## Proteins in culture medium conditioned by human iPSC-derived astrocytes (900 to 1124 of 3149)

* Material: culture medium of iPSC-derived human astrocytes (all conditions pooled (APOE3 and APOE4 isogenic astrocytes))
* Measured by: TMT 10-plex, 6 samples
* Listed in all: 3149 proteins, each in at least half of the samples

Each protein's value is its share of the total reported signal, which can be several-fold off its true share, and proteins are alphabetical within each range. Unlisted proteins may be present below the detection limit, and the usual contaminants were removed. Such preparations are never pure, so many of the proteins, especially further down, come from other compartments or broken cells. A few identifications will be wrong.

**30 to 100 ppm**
* ACTR1B (Beta-centractin) [P42025]: usual location: cytoplasm and cytoskeleton
* ADAR (Double-stranded RNA-specific adenosine deaminase) [P55265]: usual location: cytoplasm and nucleus
* ADD1 (Alpha-adducin) [P35611]: usual location: cytoplasm and cytoskeleton
* ADD3 (Gamma-adducin) [Q9UEY8]: usual location: cytoplasm and cytoskeleton
* ADSL (Adenylosuccinate lyase) [P30566]
* AGPS (Alkyldihydroxyacetonephosphate synthase, peroxisomal) [O00116]: usual location: peroxisome
* AK3 (GTP:AMP phosphotransferase AK3, mitochondrial) [Q9UIJ7]: usual location: mitochondrion
* ALDH7A1 (Alpha-aminoadipic semialdehyde dehydrogenase) [P49419]: usual location: cytoplasm and cytosol
* ALDOC (Fructose-bisphosphate aldolase C) [P09972]
* AMPD2 (AMP deaminase 2) [Q01433]
* AP1M1 (AP-1 complex subunit mu-1) [Q9BXS5]: usual location: Golgi and cytoplasmic vesicle
* AP2M1 (AP-2 complex subunit mu) [Q96CW1]: usual location: cell membrane and membrane
* ATOX1 (Copper transport protein ATOX1) [O00244]
* ATP5F1D (ATP synthase F(1) complex subunit delta, mitochondrial) [P30049]: usual location: mitochondrion
* BBS9 (Protein PTHB1) [Q3SYG4]: usual location: cytoplasm and cytoskeleton
* BCAP31 (B-cell receptor-associated protein 31) [P51572]: usual location: endoplasmic reticulum
* BCLAF1 (Bcl-2-associated transcription factor 1) [Q9NYF8]: usual location: cytoplasm and nucleus
* BGN (Biglycan) [P21810]: usual location: secreted and extracellular space
* BLVRB (Flavin reductase (NADPH)) [P30043]: usual location: cytoplasm
* BSG (Basigin) [P35613]: usual location: melanosome and cell membrane
* BTD (Biotinidase) [P43251]: usual location: secreted and extracellular space
* C4B (Complement C4-B) [P0C0L5]: usual location: secreted and synapse
* CANX (Calnexin) [P27824]: usual location: endoplasmic reticulum and mitochondrion
* CAPN1 (Calpain-1 catalytic subunit) [P07384]: usual location: cytoplasm and cell membrane
* CAVIN1 (Caveolae-associated protein 1) [Q6NZI2]: usual location: membrane and caveola
* CDV3 (Protein CDV3 homolog) [Q9UKY7]: usual location: cytoplasm
* CHCHD2/CHCHD2P9 (Coiled-coil-helix-coiled-coil-helix domain-containing protein 2) [Q9Y6H1]: usual location: nucleus and mitochondrion
* CHGB (Secretogranin-1) [P05060]: usual location: secreted
* CHMP4A (Charged multivesicular body protein 4a) [Q9BY43]: usual location: cytoplasmic vesicle membrane and late endosome membrane
* CHST11 (Carbohydrate sulfotransferase 11) [Q9NPF2]: usual location: Golgi
* CKAP4 (Cytoskeleton-associated protein 4) [Q07065]: usual location: endoplasmic reticulum and cell membrane
* COL12A1 (Collagen alpha-1(XII) chain) [Q99715]: usual location: secreted and extracellular space
* COL20A1 (Collagen alpha-1(XX) chain) [Q9P218]: usual location: secreted and extracellular space
* COL4A5 (Collagen alpha-5(IV) chain) [P29400]: usual location: secreted and extracellular space
* COPS3 (COP9 signalosome complex subunit 3) [Q9UNS2]: usual location: cytoplasm and nucleus
* COPS5 (COP9 signalosome complex subunit 5) [Q92905]: usual location: cytoplasm and cytosol
* COPS6 (COP9 signalosome complex subunit 6) [Q7L5N1]: usual location: nucleus and cytoplasm
* COPS7A (COP9 signalosome complex subunit 7a) [Q9UBW8]: usual location: cytoplasm and nucleus
* COX17 (Cytochrome c oxidase copper chaperone) [Q14061]: usual location: mitochondrion and cytoplasm
* CPSF1 (Cleavage and polyadenylation specificity factor subunit 1) [Q10570]: usual location: nucleus and nucleoplasm
* CRHBP (Corticotropin-releasing factor-binding protein) [P24387]: usual location: secreted
* CSRP2 (Cysteine and glycine-rich protein 2) [Q16527]: usual location: nucleus
* CSTB (Cystatin-B) [P04080]: usual location: cytoplasm and nucleus
* CTSA (Lysosomal protective protein) [P10619]: usual location: lysosome
* CTSH (Pro-cathepsin H) [P09668]: usual location: lysosome
* CUL4B (Cullin-4B) [Q13620]: usual location: cytoplasm and nucleus
* CXCL10 (C-X-C motif chemokine 10) [P02778]: usual location: secreted
* CYB5A (Cytochrome b5) [P00167]: usual location: endoplasmic reticulum and microsome membrane
* CYFIP1 (Cytoplasmic FMR1-interacting protein 1) [Q7L576]: usual location: cytoplasm and perinuclear region
* DCLK1 (Serine/threonine-protein kinase DCLK1) [O15075]
* DDB1 (DNA damage-binding protein 1) [Q16531]: usual location: cytoplasm and nucleus
* DDX17 (Probable ATP-dependent RNA helicase DDX17) [Q92841]: usual location: nucleus and nucleolus
* DDX5 (Probable ATP-dependent RNA helicase DDX5) [P17844]: usual location: nucleus and nucleolus
* DDX50 (ATP-dependent RNA helicase DDX50) [Q9BQ39]: usual location: nucleus and nucleolus
* DDX6 (Probable ATP-dependent RNA helicase DDX6) [P26196]: usual location: cytoplasm and p-body
* DEK (Protein DEK) [P35659]: usual location: nucleus
* DENR (Density-regulated protein) [O43583]: usual location: cytoplasm
* DLG1 (Disks large homolog 1) [Q12959]: usual location: cell membrane and basolateral cell membrane
* DNASE2 (Deoxyribonuclease-2-alpha) [O00115]: usual location: lysosome
* DNPH1 (5-hydroxymethyl-dUMP N-hydrolase) [O43598]: usual location: cytoplasm and nucleus
* DPP3 (Dipeptidyl peptidase 3) [Q9NY33]: usual location: cytoplasm and cytosol
* DST (Dystonin) [Q03001]: usual location: cytoplasm and cytoskeleton
* EIF1AX/EIF1AY (Eukaryotic translation initiation factor 1A, X-chromosomal) [P47813]: usual location: cytoplasm
* EIF2S1 (Eukaryotic translation initiation factor 2 subunit 1) [P05198]: usual location: cytoplasm and stress granule
* EIF3A (Eukaryotic translation initiation factor 3 subunit A) [Q14152]: usual location: cytoplasm
* EIF3C/EIF3CL (Eukaryotic translation initiation factor 3 subunit C) [Q99613]: usual location: cytoplasm
* EIF3H (Eukaryotic translation initiation factor 3 subunit H) [O15372]: usual location: cytoplasm
* EIF3I (Eukaryotic translation initiation factor 3 subunit I) [Q13347]: usual location: cytoplasm
* EIF4A2 (Eukaryotic initiation factor 4A-II) [Q14240]
* EIF5B (Eukaryotic translation initiation factor 5B) [O60841]: usual location: cytoplasm
* ENAH (Protein enabled homolog) [Q8N8S7]: usual location: cytoplasm and cytoskeleton
* EPS15L1 (Epidermal growth factor receptor substrate 15-like 1) [Q9UBC2]: usual location: cell membrane and nucleus
* ERH (Enhancer of rudimentary homolog) [P84090]: usual location: nucleus
* EXTL2 (Exostosin-like 2) [Q9UBQ6]: usual location: endoplasmic reticulum and secreted
* FAM20C (Extracellular serine/threonine protein kinase FAM20C) [Q8IXL6]: usual location: Golgi and secreted
* FAM3A (Protein FAM3A) [P98173]: usual location: secreted
* FAS (Tumor necrosis factor receptor superfamily member 6) [P25445]: usual location: cell membrane and membrane raft
* FGFR1 (Fibroblast growth factor receptor 1) [P11362]: usual location: cell membrane and nucleus
* FN1 (Fibronectin) [P02751]: usual location: secreted and extracellular space
* FOCAD (Focadhesin) [Q5VW36]: usual location: cell junction and focal adhesion
* GALM (Galactose mutarotase) [Q96C23]: usual location: cytoplasm
* GALNT10 (Polypeptide N-acetylgalactosaminyltransferase 10) [Q86SR1]: usual location: Golgi
* GALNT5 (Polypeptide N-acetylgalactosaminyltransferase 5) [Q7Z7M9]: usual location: Golgi
* GBA1 (Lysosomal acid glucosylceramidase) [P04062]: usual location: lysosome
* GLRX3 (Glutaredoxin-3) [O76003]: usual location: cytoplasm and cytosol
* GLUL (Glutamine synthetase) [P15104]: usual location: cytoplasm and cytosol
* GMPR2 (GMP reductase 2) [Q9P2T1]
* GNAI2 (Guanine nucleotide-binding protein G(i) subunit alpha-2) [P04899]: usual location: cytoplasm and cytoskeleton
* GNS (N-acetylglucosamine-6-sulfatase) [P15586]: usual location: lysosome
* GOLM2 (Protein GOLM2) [Q6P4E1]: usual location: membrane
* GOT2 (Aspartate aminotransferase, mitochondrial) [P00505]: usual location: mitochondrion and cell membrane
* GPS1 (COP9 signalosome complex subunit 1) [Q13098]: usual location: cytoplasm and nucleus
* GYG1 (Glycogenin-1) [P46976]: usual location: cytoplasm and nucleus
* H2BC9/H2BC15/H2BC4/… (Histone H2B type 1-H) [Q93079]: usual location: nucleus and chromosome
* HEBP1 (Heme-binding protein 1) [Q9NRV9]: usual location: cytoplasm
* HEBP2 (Heme-binding protein 2) [Q9Y5Z4]: usual location: cytoplasm and mitochondrion
* HEXB (Beta-hexosaminidase subunit beta) [P07686]: usual location: lysosome and cytoplasmic vesicle
* HMBS (Porphobilinogen deaminase) [P08397]: usual location: cytoplasm and cytosol
* HMGA1 (High mobility group protein HMG-I/HMG-Y) [P17096]: usual location: nucleus and chromosome
* HMGB2 (High mobility group protein B2) [P26583]: usual location: nucleus and chromosome
* HNMT (Histamine N-methyltransferase) [P50135]: usual location: cytoplasm
* HSPA4L (Heat shock 70 kDa protein 4L) [O95757]: usual location: cytoplasm and nucleus
* ICAM1 (Intercellular adhesion molecule 1) [P05362]: usual location: membrane
* IGFBP6 (Insulin-like growth factor-binding protein 6) [P24592]: usual location: secreted
* IGSF8 (Immunoglobulin superfamily member 8) [Q969P0]: usual location: cell membrane
* IMMT (MICOS complex subunit MIC60) [Q16891]: usual location: mitochondrion
* IPO7 (Importin-7) [O95373]: usual location: cytoplasm and nucleus
* ITIH5 (Inter-alpha-trypsin inhibitor heavy chain H5) [Q86UX2]: usual location: secreted
* KARS1 (Lysine--tRNA ligase) [Q15046]: usual location: cytoplasm and cytosol
* KIAA1671 (Uncharacterized protein KIAA1671) [Q9BY89]
* LAP3 (Cytosol aminopeptidase) [P28838]: usual location: cytoplasm
* LAYN (Layilin) [Q6UX15]: usual location: membrane
* MACROH2A1 (Core histone macro-H2A.1) [O75367]: usual location: nucleus and chromosome
* MAGED2 (Melanoma-associated antigen D2) [Q9UNF1]
* MAMDC2 (MAM domain-containing protein 2) [Q7Z304]: usual location: secreted and extracellular space
* MAN2A2 (Alpha-mannosidase 2x) [P49641]: usual location: Golgi
* MATR3 (Matrin-3) [P43243]: usual location: nucleus
* MET (Hepatocyte growth factor receptor) [P08581]: usual location: membrane and secreted
* MFAP4 (Microfibril-associated glycoprotein 4) [P55083]: usual location: secreted and extracellular space
* MMP19 (Matrix metalloproteinase-19) [Q99542]: usual location: secreted and extracellular space
* MRPL12 (Large ribosomal subunit protein bL12m) [P52815]: usual location: mitochondrion
* MT1X (Metallothionein-1X) [P80297]
* MTHFD1 (C-1-tetrahydrofolate synthase, cytoplasmic) [P11586]: usual location: cytoplasm
* NACA (Nascent polypeptide-associated complex subunit alpha, muscle-specific form) [E9PAV3]: usual location: cytoplasm and nucleus
* NAE1 (NEDD8-activating enzyme E1 regulatory subunit) [Q13564]: usual location: cell membrane
* NANS (N-acetylneuraminate-9-phosphate synthase) [Q9NR45]
* NAPA (Alpha-soluble NSF attachment protein) [P54920]: usual location: cell membrane
* NARS1 (Asparagine--tRNA ligase, cytoplasmic) [O43776]: usual location: cytoplasm
* NAXE (NAD(P)H-hydrate epimerase) [Q8NCW5]: usual location: mitochondrion and secreted
* NCKAP1 (Nck-associated protein 1) [Q9Y2A7]: usual location: cell membrane and cell projection
* NID2 (Nidogen-2) [Q14112]: usual location: secreted and extracellular space
* NLGN4X/NLGN4Y (Neuroligin-4, X-linked) [Q8N0W4]: usual location: cell membrane and postsynaptic density membrane
* NME1 (Nucleoside diphosphate kinase A) [P15531]: usual location: cytoplasm and nucleus
* NNMT (Nicotinamide N-methyltransferase) [P40261]: usual location: cytoplasm
* NOLC1 (Nucleolar and coiled-body phosphoprotein 1) [Q14978]: usual location: nucleus and nucleolus
* NRBP1 (Nuclear receptor-binding protein) [Q9UHY1]: usual location: cytoplasm and cell cortex
* NRP1 (Neuropilin-1) [O14786]: usual location: secreted and mitochondrion
* NSF (Vesicle-fusing ATPase) [P46459]: usual location: cytoplasm
* NUDT21 (Cleavage and polyadenylation specificity factor subunit 5) [O43809]: usual location: nucleus and cytoplasm
* OAF (Out at first protein homolog) [Q86UD1]
* OPA1 (Dynamin-like GTPase OPA1, mitochondrial) [O60313]: usual location: mitochondrion
* OSMR (Oncostatin-M-specific receptor subunit beta) [Q99650]: usual location: membrane
* OXCT1 (Succinyl-CoA:3-ketoacid coenzyme A transferase 1, mitochondrial) [P55809]: usual location: mitochondrion
* PCDHA4 (Protocadherin alpha-4) [Q9UN74]: usual location: cell membrane
* PCDHGB6 (Protocadherin gamma-B6) [Q9Y5F9]: usual location: cell membrane
* PFAS (Phosphoribosylformylglycinamidine synthase) [O15067]: usual location: cytoplasm
* PFDN2 (Prefoldin subunit 2) [Q9UHV9]: usual location: nucleus and cytoplasm
* PGM2L1 (Glucose 1,6-bisphosphate synthase) [Q6PCE3]: usual location: cytoplasm and cytosol
* PHGDH (D-3-phosphoglycerate dehydrogenase) [O43175]
* PICALM (Phosphatidylinositol-binding clathrin assembly protein) [Q13492]: usual location: cell membrane and membrane
* PITPNB (Phosphatidylinositol transfer protein beta isoform) [P48739]: usual location: Golgi and endoplasmic reticulum
* PLAT (Tissue-type plasminogen activator) [P00750]: usual location: secreted and extracellular space
* POMGNT1 (Protein O-linked-mannose beta-1,2-N-acetylglucosaminyltransferase 1) [Q8WZA1]: usual location: Golgi
* PPM1G (Protein phosphatase 1G) [O15355]: usual location: cytoplasm and membrane
* PPME1 (Protein phosphatase methylesterase 1) [Q9Y570]
* PPP1CB (Serine/threonine-protein phosphatase PP1-beta catalytic subunit) [P62140]: usual location: cytoplasm and nucleus
* PPP3CA (Protein phosphatase 3 catalytic subunit alpha) [Q08209]: usual location: cytoplasm and cell membrane
* PRPS1 (Ribose-phosphate pyrophosphokinase 1) [P60891]
* PRPSAP2 (Phosphoribosyl pyrophosphate synthase-associated protein 2) [O60256]
* PSMA1 (Proteasome subunit alpha type-1) [P25786]: usual location: cytoplasm and nucleus
* PSMA7 (Proteasome subunit alpha type-7) [O14818]: usual location: cytoplasm and nucleus
* PSMB1 (Proteasome subunit beta type-1) [P20618]: usual location: cytoplasm and nucleus
* PSMD11 (26S proteasome non-ATPase regulatory subunit 11) [O00231]: usual location: nucleus and cytoplasm
* PSPC1 (Paraspeckle component 1) [Q8WXF1]: usual location: nucleus and nucleolus
* PTGR1 (Prostaglandin reductase 1) [Q14914]: usual location: cytoplasm
* PTPA (Serine/threonine-protein phosphatase 2A activator) [Q15257]: usual location: cytoplasm and nucleus
* PTPN11 (Tyrosine-protein phosphatase non-receptor type 11) [Q06124]: usual location: cytoplasm and nucleus
* PTPRK (Receptor-type tyrosine-protein phosphatase kappa) [Q15262]: usual location: cell junction and adherens junction
* PUF60 (Poly(U)-binding-splicing factor PUF60) [Q9UHX1]: usual location: nucleus
* RAB2A (Ras-related protein Rab-2A) [P61019]: usual location: endoplasmic reticulum and melanosome
* RAB5C (Ras-related protein Rab-5C) [P51148]: usual location: cell membrane and early endosome membrane
* RAB6A (Ras-related protein Rab-6A) [P20340]: usual location: Golgi and cytoplasmic vesicle
* RBBP7 (Histone-binding protein RBBP7) [Q16576]: usual location: nucleus
* RCC2 (Protein RCC2) [Q9P258]: usual location: nucleus and nucleolus
* RGMA (Repulsive guidance molecule A) [Q96B86]: usual location: cell membrane
* RMDN3 (Regulator of microtubule dynamics protein 3) [Q96TC7]: usual location: mitochondrion and cytoplasm
* RNASET2 (Ribonuclease T2) [O00584]: usual location: secreted and lysosome
* ROCK2 (Rho-associated protein kinase 2) [O75116]: usual location: cytoplasm and cell membrane
* ROR1 (Inactive tyrosine-protein kinase transmembrane receptor ROR1) [Q01973]: usual location: membrane and cell projection
* RPL11 (Large ribosomal subunit protein uL5) [P62913]: usual location: nucleus and nucleolus
* RPL18 (Large ribosomal subunit protein eL18) [Q07020]: usual location: cytoplasm and cytosol
* RPL29 (Large ribosomal subunit protein eL29) [P47914]: usual location: cytoplasm
* RPS3A (Small ribosomal subunit protein eS1) [P61247]: usual location: cytoplasm and nucleus
* RPS7 (Small ribosomal subunit protein eS7) [P62081]: usual location: cytoplasm and cytoskeleton
* RPS8 (Small ribosomal subunit protein eS8) [P62241]: usual location: cytoplasm and membrane
* RTCB (RNA-splicing ligase RtcB homolog) [Q9Y3I0]: usual location: nucleus and cytoplasm
* SAFB (Scaffold attachment factor B1) [Q15424]: usual location: nucleus
* SEC13 (Protein SEC13 homolog) [P55735]: usual location: cytoplasmic vesicle and copii-coated vesicle membrane
* SEC14L2 (SEC14-like protein 2) [O76054]: usual location: cytoplasm and nucleus
* SEC23A (Protein transport protein Sec23A) [Q15436]: usual location: cytoplasmic vesicle and copii-coated vesicle membrane
* SEMA3C (Semaphorin-3C) [Q99985]: usual location: secreted
* SEMA6D (Semaphorin-6D) [Q8NFY4]: usual location: cell membrane and cytoplasm
* SERPINI1 (Neuroserpin) [Q99574]: usual location: secreted and cytoplasmic vesicle
* SF3B2 (Splicing factor 3B subunit 2) [Q13435]: usual location: nucleus
* SGO2 (Shugoshin 2) [Q562F6]: usual location: nucleus and chromosome
* SH3KBP1 (SH3 domain-containing kinase-binding protein 1) [Q96B97]: usual location: cytoplasm and cytoskeleton
* SIL1 (Nucleotide exchange factor SIL1) [Q9H173]: usual location: endoplasmic reticulum
* SLC38A10 (Solute carrier family 38 member 10) [Q9HBR0]: usual location: membrane
* SLIT2 (Slit homolog 2 protein) [O94813]: usual location: secreted
* SMARCC2 (SWI/SNF complex subunit SMARCC2) [Q8TAQ2]: usual location: nucleus
* SNX3 (Sorting nexin-3) [O60493]: usual location: early endosome and cytoplasmic vesicle
* SNX6 (Sorting nexin-6) [Q9UNH7]: usual location: early endosome and early endosome membrane
* SORBS1 (Sorbin and SH3 domain-containing protein 1) [Q9BX66]: usual location: cell junction and adherens junction
* SPART (Spartin) [Q8N0X7]: usual location: cytoplasm and midbody
* SPECC1 (Cytospin-B) [Q5M775]: usual location: nucleus and membrane
* STAM (Signal transducing adapter molecule 1) [Q92783]: usual location: cytoplasm and early endosome membrane
* STX7 (Syntaxin-7) [O15400]: usual location: early endosome membrane
* SUPT16H (FACT complex subunit SPT16) [Q9Y5B9]: usual location: nucleus and chromosome
* TMED4 (Transmembrane emp24 domain-containing protein 4) [Q7Z7H5]: usual location: endoplasmic reticulum
* TMEM132A (Transmembrane protein 132A) [Q24JP5]: usual location: Golgi and endoplasmic reticulum
* TMPO (Lamina-associated polypeptide 2, isoforms beta/gamma) [P42167]: usual location: nucleus and cytoplasm
* TMSB15A/TMSB15B (Thymosin beta-15A) [P0CG34]: usual location: cytoplasm and cytoskeleton
* TPM2 (Tropomyosin beta chain) [P07951]: usual location: cytoplasm and cytoskeleton
* TRIM2 (Tripartite motif-containing protein 2) [Q9C040]: usual location: cytoplasm
* TWF1 (Twinfilin-1) [Q12792]: usual location: cytoplasm and cytoskeleton
* TXN2 (Thioredoxin, mitochondrial) [Q99757]: usual location: mitochondrion
* TXNDC16 (Thioredoxin domain-containing protein 16) [Q9P2K2]: usual location: secreted and endoplasmic reticulum
* UBA2 (SUMO-activating enzyme subunit 2) [Q9UBT2]: usual location: cytoplasm and nucleus
* UBE2V1 (Ubiquitin-conjugating enzyme E2 variant 1) [Q13404]: usual location: nucleus
* UBFD1 (Ubiquitin domain-containing protein UBFD1) [O14562]
* UFM1 (Ubiquitin-fold modifier 1) [P61960]: usual location: nucleus and cytoplasm
* USP9X (Ubiquitin carboxyl-terminal hydrolase 9X) [Q93008]: usual location: cytoplasm and cytosol
* VASN (Vasorin) [Q6EMK4]: usual location: membrane and secreted
* WASHC2A (WASH complex subunit 2A) [Q641Q2]: usual location: early endosome membrane and cell membrane
* XPNPEP1 (Xaa-Pro aminopeptidase 1) [Q9NQW7]: usual location: cytoplasm and cytosol